# Iglv1 – Immunoglobulin lambda variable 1 in Mus musculus

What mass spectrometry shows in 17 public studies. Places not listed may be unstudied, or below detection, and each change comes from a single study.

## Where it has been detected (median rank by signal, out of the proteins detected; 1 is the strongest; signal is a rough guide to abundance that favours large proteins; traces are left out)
- cerebrospinal fluid [rank 340 of 1800 (3 studies, 260 to 590)]
- kidney glomerulus [rank 1400 of 8800 (1 study)]
- thoracic aorta [rank 2200 of 7900 (1 study)]
- intestinal epithelial cells [rank 2100 of 7300 (1 study)]
- lung [rank 2600 of 7100 (4 studies, 2300 to 5300)]
- intestine [rank 2800 of 7800 (2 studies, 1500 to 4100)]
- aorta [rank 2300 of 4600 (2 studies, 2300 to 2400)]
- heart [rank 2600 of 5100 (2 studies, 2200 to 3000)]
- spleen [rank 3700 of 8300 (3 studies, 1800 to 4600)]
- stomach [rank 3800 of 7700 (1 study)]
- forearm bone [rank 3800 of 6400 (1 study)]
- kidney [rank 4500 of 7300 (2 studies, 3700 to 5400)]
- femur [rank 4200 of 6200 (1 study)]

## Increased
- 12 days after Trypanosoma brucei brucei infection vs before infection, in haptoglobin-knockout mice [blood plasma of haptoglobin-knockout mice]: 3.4-fold (n=3)
- 4 weeks vs 1 week of age [spleen of C57BL/6J mice]: 5.5-fold (n=10)

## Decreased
- heterozygous Chchd10 mutant knock-in vs wild type [heart tissue of mice]: 1.7-fold (n=4)